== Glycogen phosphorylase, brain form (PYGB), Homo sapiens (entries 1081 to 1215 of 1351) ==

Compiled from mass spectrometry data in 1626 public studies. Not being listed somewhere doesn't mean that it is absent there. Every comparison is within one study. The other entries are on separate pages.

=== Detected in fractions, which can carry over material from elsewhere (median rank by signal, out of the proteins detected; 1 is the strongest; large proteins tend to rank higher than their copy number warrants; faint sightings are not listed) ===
fibroblasts, organelles (Homo sapiens with Murine respirovirus)  #1300 of 6700 (1 study)
A549 cells, early endosomes (Homo sapiens with Influenza A virus)  #1400 of 7400 (1 study)
fibroblasts, mitochondria-enriched membranes  #880 of 3100 (1 study)
16HBE14o- cells, microvesicles  #1000 of 3800 (1 study)
neuroblastoma xenograft, plasma membrane  #1100 of 4400 (1 study)
RPMI 8226 cells, cell surface  #1000 of 3400 (1 study)
glioblastoma cells, mitochondria-associated membranes  #1600 of 7500 (1 study)
BLaER1 cells, chromatin  #1300 of 4800 (1 study)
16HBE14o- cells, microvesicles (Homo sapiens with Mycobacteroides abscessus)  #1200 of 4500 (1 study)
HCT116 cells, nucleus  #1300 of 4700 (1 study)
LAPC-4 cells, extracellular vesicles  #1600 of 5600 (1 study)

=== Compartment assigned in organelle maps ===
cytosol  U2OS cells, HFFF2 cells, HEK293 cells, iNeurons, HaCaT cells, CFBE41o- cells, A549 cells
cytoplasm  MRC-5 cells, fibroblasts
dense cytosol  MRC-5 cells, fibroblasts

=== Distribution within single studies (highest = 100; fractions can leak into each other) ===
thyroid cancer cells 100, skin cancer cell lines 77, biliary tract cancer cell lines 56, kidney cancer cell lines 56, down to autonomic ganglia cancer cell lines 15
HCC1569 cells 100, MCF7 cells 47, SK-BR-3 cells 47, HCC1937 cells 46, down to HCC1954 cells 27
HCC1143 cells 100, HCC38 cells 93, SUM149PT cells 75, MDA-MB-157 cells 63, down to BT-20 cells 36
SUM185PE cells 100, MDA-MB-231 cells 56, BT-549 cells 54, HCC1937 cells 49, down to MDA-MB-468 cells 39
cortical neurons 100, neural progenitor cells 45, induced pluripotent stem cells 40
foreskin fibroblasts 100, embryoid bodies 52, induced pluripotent stem cells 50
HT-29 cells 100, RKO cells 21, induced pluripotent stem cells 19
Caki-2 cells 100, A-498 cells 68, ECRF24 cells 38, ACHN cells 37, down to Caki-1 cells 25
RS4;11 cells cell surface 100, EBV B lymphoblastoid cells cell surface 57, SUP-B15 cells cell surface 51, BV-173 cells cell surface 29, down to REH cells cell surface 16
MCF7 cells 100, HCC1937 cells 99, T47D cells 67, MDA-MB-415 cells 66, down to BT-20 cells 8
ME-1 cells 100, Kasumi-1 cells 95, MOLM-13 cells 86, UT-7 cells 63, down to SET-2 cells 19
A375 cells 100, SK-MEL-3 cells 90, SH-4 cells 34, G-361 cells 21, down to SK-MEL-1 cells 4
COG-LL-402h cells 100, TALL-104 cells 79, MHH-CALL-4 cells 68, TANOUE cells 65, down to MN-60 cells 31
TT cells 100, COR-L24 cells 59, SU.86.86 cells 36, KYSE-270 cells 35
AsPC-1 cells 100, Hs 766T cells 54, MIA PaCa-2 cells 20, PL45 cells 6
foreskin fibroblasts 100, 2102Ep cells 98, embryonic stem cells 40
NUGC cells 100, MKN cells 88, HFE cells 7
iPSC-derived endothelial cells 100, HUVEC 63, induced pluripotent stem cells 19
CAL-33 cells 100, SK-N-AS cells 42, HEK293T cells 25, Jurkat cells 22
adipocytes 100, white adipose tissue 63, stromal vascular fraction 25
RPE1 cells 100, HCT116 cells 62, U2OS cells 48, HEK293T cells 32
SNU-387 cells 100, HLF cells 56, HLE cells 49, HuH-6 cells 43, down to PLC/PRF/5 cells 16
SK-MEL-2 cells 100, NCI-H1975 cells 53, LPS141 cells 44, SK-MEL-147 cells 41, down to K562 cells 7
AsPC-1 cells 100, MIA PaCa-2 cells 74, SW1990 cells 48, HPAC cells 44, down to Panc 10.05 cells 12
GAMG cells 100, HepG2 cells 76, A549 cells 56, LNCaP cells 39, down to K562 cells 6
SNU-387 cells 100, PH5CM-LTb1 cells 72, HLF cells 57, PH5CH-LTm cells 57, down to PLC/PRF/5 cells 16
NCI-H1975 cells culture medium 100, NCI-H1437 cells culture medium 66, NCI-H23 cells culture medium 44
astrocytes 100, GIN31 cells 52, GIN8 cells 44, GIN28 cells 32
PANC-1 cells 100, PANC-1 and stellate cell co-culture 65, pancreatic stellate cells 5
PANC-1 cells 100, PANC-1 and stellate cell co-culture 95, pancreatic stellate cells 46
SK-OV-3 cells 100, OVSAHO cells 53, CaOV3 cells 41, JHOC-5 cells 41, down to A2780 cells 8
gastric tumor tissue 100, gastric tumor stroma 72, gastric tumor tissue immune cells 47
fractions of neural stem cells: cytosol 100, whole 69, nucleus 22
MCF10A cells 100, MDA-MB-231 cells 47, BT-549 cells 35
fractions of HEK293T cells: microsomes 100, whole 68, SEC61b-positive ER membrane vesicles 48
fractions of MDA-MB-231 cells: small extracellular vesicles 100, large extracellular vesicles 66, blebbisomes 63, motile vesicles 48

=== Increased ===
TYW2 knockout vs wild type — human A375 melanoma cells — 1.6-fold (n=6)
CR-1-31-B (10 nM, 36 h) vs DMSO — human A375 melanoma cells — 1.6-fold (n=4)
dexamethasone (1 µM, 48 h) vs untreated — human A549 lung adenocarcinoma cells — 2.3-fold (n=4)
doxycycline-induced EWSR1-FLI1 knockdown vs untreated — human A673 Ewing sarcoma cells with doxycycline-inducible EWSR1-FLI1 shRNA — 1.6-fold (n=3)
perihilar cholangiocarcinoma vs intrahepatic cholangiocarcinoma on normal liver — fresh-frozen tumour tissue from patients with liver or bile duct cancers — 5.5-fold (n=5)
RS-35d (20 µM, 24 h) vs DMSO vehicle — human BxPC-3 pancreatic ductal adenocarcinoma cells — 1.5-fold (n=3)
SARS-CoV-2 infection (24 h) vs mock — human Calu-3 cells — 2.4-fold (n=3)
day 43 vs day 0 of differentiation — human cerebral organoids derived from stem cells — 1.3-fold (n=4)
day 70 vs day 0 of differentiation — human cerebral organoids derived from stem cells — 1.8-fold (n=4)
day 120 vs day 0 of differentiation — human cerebral organoids derived from stem cells — 2.2-fold (n=4)
subarachnoid hemorrhage vs control — cerebrospinal fluid from human patients — 1.8-fold (n=4)
differentiated cells vs stem cells — differentiated epithelial cells of human colon organoids grown in vitro vs stem cells of human colon organoids grown in vitro — 1.5-fold (n=3)
neurons vs neural progenitor cells — cortical neurons differentiated from human induced pluripotent stem cells vs neural progenitor cells differentiated from human induced pluripotent stem cells — 2.1-fold (n=6)
cortical organoids (IDMA medium) vs undifferentiated iPSCs — 10-week cortical organoids differentiated from human induced pluripotent stem cells vs human induced pluripotent stem cells (UCLiOO017-A-1 line) — 5.1-fold (n=3)
cortical organoids (BrainPhys medium) vs undifferentiated iPSCs — 10-week cortical organoids differentiated from human induced pluripotent stem cells vs human induced pluripotent stem cells (UCLiOO017-A-1 line) — 3.6-fold (n=3)
leader vs follower subpopulation — conditioned medium of human H1299 leader subpopulation cells vs conditioned medium of human H1299 follower subpopulation cells — 2.9-fold (n=4)
14 days of differentiation (PBS) vs undifferentiated — human neural stem cells differentiated in culture for 14 days vs human neural stem cells in culture — 1.6-fold (n=3)
Barrett's esophagus vs normal esophagus — esophageal biopsies from humans — 4.2-fold (n=5)
neoplastic parenchyma vs histologically healthy acinar parenchyma — microdissected parenchymal regions of pancreas from pancreatic ductal adenocarcinoma patients — 2.8-fold (n=9)
YRDC knockdown vs control knockdown, both in high threonine medium — human GSC456 glioblastoma stem cells — 1.7-fold (n=4)
hydrocortisone (2.75 µM, 48 h) vs vehicle — human H1944 lung adenocarcinoma cells grown after hormone deprivation — 2.3-fold (n=3)
conditioned medium from UVA-irradiated NHEK vs from non-irradiated NHEK — human HaCaT keratinocyte cell line — 1.8-fold (n=7)
MG132 vs DMSO in cysteine-free medium — human HEK293T cells — 1.7-fold (n=4)
day 12 of hepatogenic differentiation vs day 0 undifferentiated — human induced pluripotent stem cells undergoing hepatogenic differentiation — 5.3-fold (n=4)
day 12 of HC3X differentiation vs day 0 undifferentiated — human induced pluripotent stem cells undergoing hepatogenic differentiation — 5.4-fold (n=4)
day 20 of HC3X differentiation vs day 0 undifferentiated — human induced pluripotent stem cells undergoing hepatogenic differentiation — 5.2-fold (n=4)
sodium butyrate plus IL-5 (5 days) vs undifferentiated — human HL-60 clone 15 cells — 1.6-fold (n=4)
PHD2 and GSTP1 double knockout vs control — human HT29 colorectal cancer cells — 2.5-fold (n=3)
ionizing radiation-induced senescence vs proliferating cells — human hTERT RPE-1 retinal pigment epithelial cells — 1.5-fold (n=4)
serum starvation (0.01% FBS, 1 day) vs complete medium — proliferative early-passage human IMR90 lung fibroblasts — 1.8-fold (n=3)
induced hepatocytes vs iPSCs, both control — induced hepatocytes differentiated from human iPSCs in culture vs human induced pluripotent stem cells — 4.4-fold (n=5)
Ngn2-induced neurons (18 days) vs hiPSCs — human hiPSC-derived Ngn2-induced neurons vs human hiPSCs — 5-fold (n=2)
day 2 vs day 0 of neuronal differentiation — H9 human embryonic stem cells differentiating into induced neurons by NGN2 induction — 1.5-fold (n=2)
day 4 vs day 0 of neuronal differentiation — H9 human embryonic stem cells differentiating into induced neurons by NGN2 induction — 1.6-fold (n=2)
day 6 vs day 0 of neuronal differentiation — H9 human embryonic stem cells differentiating into induced neurons by NGN2 induction — 1.9-fold (n=2)
day 8 vs day 0 of neuronal differentiation — H9 human embryonic stem cells differentiating into induced neurons by NGN2 induction — 2.6-fold (n=2); this study has 2 more such comparisons
9 days of differentiation vs undifferentiated iPSCs — human iPSC-derived NGN2-induced glial-free excitatory neurons (igNeurons) differentiated from iPSCs — 9.4-fold (n=3)
day 40 neurons vs undifferentiated iPSCs — human iPSC-derived NGN2-induced glial-free excitatory neurons (igNeurons) differentiated from iPSCs — 7-fold (n=3)
day 7 of neuronal induction vs undifferentiated iPSCs — human iPSC-derived cells carrying doxycycline-inducible NGN2, cultured feeder-free — 5.8-fold (n=3)
day 14 of neuronal induction vs undifferentiated iPSCs — human iPSC-derived cells carrying doxycycline-inducible NGN2, cultured feeder-free — 5.1-fold (n=3)
day 60 vs day 5 of maturation, wild type — human iPSC-derived cardiomyocytes — 18-fold (n=3)
day 60 vs day 5 of maturation, cTnC D65A mutant — human iPSC-derived cardiomyocytes — 9.8-fold (n=3)
iPSC-derived endothelial cells (day 21) vs undifferentiated iPSCs — human iPSC-derived endothelial cells vs human induced pluripotent stem cells — 5.3-fold (n=3)
day 17 of differentiation vs day 0 — human induced pluripotent stem cells differentiated into keratinocytes in culture — 2-fold (n=5)
day 7 of neuronal differentiation vs undifferentiated iPSCs — human KOLF2.1J iPSCs differentiated into neurons in culture — 2.8-fold (n=5)
day 10 of neuronal differentiation vs undifferentiated iPSCs — human KOLF2.1J iPSCs differentiated into neurons in culture — 3.7-fold (n=5)
day 14 of neuronal differentiation vs undifferentiated iPSCs — human KOLF2.1J iPSCs differentiated into neurons in culture — 4.3-fold (n=5)
day 21 of neuronal differentiation vs undifferentiated iPSCs — human KOLF2.1J iPSCs differentiated into neurons in culture — 4.8-fold (n=5)
day 28 of neuronal differentiation vs undifferentiated iPSCs — human KOLF2.1J iPSCs differentiated into neurons in culture — 5.5-fold (n=5)
day 5 vs day 0 of doxycycline-induced NGN3 differentiation — human NGN3-inducible iPSC-derived neurons (NGN3m line) differentiated in culture — 1.8-fold (n=3)
day 5 vs day 3 of doxycycline-induced NGN3 differentiation — human NGN3-inducible iPSC-derived neurons (NGN3m line) differentiated in culture — 2.5-fold (n=3)
day 11 of differentiation vs day 0 iPSCs — human Ff-I01 iPSCs differentiated into hepatocyte-like cells in 2D culture — 2.4-fold (n=3)
day 13 of differentiation vs day 0 iPSCs — human Ff-I01 iPSCs differentiated into hepatocyte-like cells in 2D culture — 2.5-fold (n=3)
day 17 of differentiation vs day 0 iPSCs — human Ff-I01 iPSCs differentiated into hepatocyte-like cells in 2D culture — 2.1-fold (n=2)
day 21 of differentiation vs day 0 iPSCs — human Ff-I01 iPSCs differentiated into hepatocyte-like cells in 2D culture — 3.9-fold (n=3)
erdafitinib-resistant vs parental — human JMSU1 bladder cancer cells — 1.5-fold (n=3)
chronic BRAF-inhibitor resistant vs parental, both DMSO-treated — human K029A melanoma cells — 1.6-fold (n=3)
pitavastatin (24 h) vs DMSO, in LacZ-expressing cells — chronically BRAF-inhibitor adapted human K029A melanoma cells — 1.3-fold (n=3)
PMA vs untreated, in SNORD127-inactivated cells — human K562 cells with SNORD127 gene inactivated — 2.1-fold (n=3)
PMA vs untreated, in SNORD98-inactivated cells — human K562 cells with SNORD98 gene inactivated — 1.8-fold (n=4)
PMA vs untreated, in SNORD91A-inactivated cells — human K562 cells with SNORD91A gene inactivated — 1.7-fold (n=4)
chromophobe renal cell carcinoma tumour vs adjacent healthy kidney tissue — adjacent non-tumour kidney tissue from patients with chromophobe renal cell carcinoma — 4.1-fold (n=10)
apalutamide-resistant vs parental — human LNCaP prostate cancer cells grown in 2D culture — 2.1-fold (n=3)
apalutamide-resistant vs parental — human LNCaP prostate cancer cells grown as 3D organoids in matrix — 1.5-fold (n=4)
LNCaP prostate cancer cells vs benign RWPE-1 cells, both in MEM — human LNCaP prostate cancer cells vs human RWPE-1 benign prostate epithelial cells — 2.5-fold (n=3)
10 nM R1881 vs ethanol vehicle — human LNCaP cells grown in charcoal-stripped serum medium — 2.4-fold (n=3)
day 15 of differentiation vs day 0, wild type — human LUHMES cells differentiated towards neurons in culture — 3-fold (n=3)
lung adenocarcinoma vs matched adjacent normal lung — surgically resected lung tissue from lung adenocarcinoma patients — 1.7-fold (n=22)
CL1-5 cell line vs CL1-0 cell line — membrane proteins from human lung adenocarcinoma cell lines — 5.5-fold (n=3)
FGF4 (24 h) vs control — human MCF-7 breast cancer cells — 1.5-fold (n=3)
long-term estrogen-deprived (LTED) cells in their own estrogen-free medium vs parental cells in normal medium — human MCF7 breast cancer cells — 1.5-fold (n=3)
cisplatin-resistant vs cisplatin-sensitive — human MDA-MB-231 triple-negative breast cancer cells — 1.8-fold (n=3)
cisplatin-resistant vs cisplatin-sensitive — human MDA-MB-231 triple-negative breast cancer cells — 1.7-fold (n=3)
palbociclib (7 days) vs DMSO, in serum-containing medium — human MDA-MB-231 breast cancer cells — 1.9-fold (n=2)
palbociclib (7 days) vs DMSO, serum-free medium for the last 24 h — human MDA-MB-231 breast cancer cells — 1.7-fold (n=3)
palbociclib (7 days) vs DMSO — serum-free culture medium of human MDA-MB-231 breast cancer cells — 1.6-fold (n=3)
TR-57 (150 nM, 48 h) vs DMSO vehicle — human MDA-MB-231 triple-negative breast cancer cells — 1.7-fold (n=11)
doxycycline-induced EWSR1-FLI1 knockdown vs untreated — human MHH-ES-1 Ewing sarcoma cells with doxycycline-inducible EWSR1-FLI1 shRNA — 1.9-fold (n=3)
100 nM crenolanib vs DMSO control — extracellular vesicles secreted by human MOLM-14 acute myeloid leukemia cells — 1.5-fold (n=3)
10 nM crenolanib plus 50 nM HPI-1 vs DMSO control — extracellular vesicles secreted by human MOLM-14 acute myeloid leukemia cells — 1.5-fold (n=3)
differentiation time point 10 vs time point 1 — human iPSC-derived patterned motor neurons — 2.2-fold (n=2)
pancreatic ductal adenocarcinoma vs normal — formalin-fixed paraffin-embedded pancreas tissue from people — 4-fold (n=9)
day 59 duct-like organoids vs day 13 pancreatic progenitors — pancreatic cells differentiated in vitro from human embryonic stem cell line HUES8 — 1.3-fold (n=3)
PC3 prostate cancer cells vs benign RWPE-1 cells, both in MEM — human PC3 prostate cancer cells vs human RWPE-1 benign prostate epithelial cells — 20-fold (n=3)
PDIA1 knockdown vs scrambled control — human prostate cancer cells — 4.1-fold (n=5)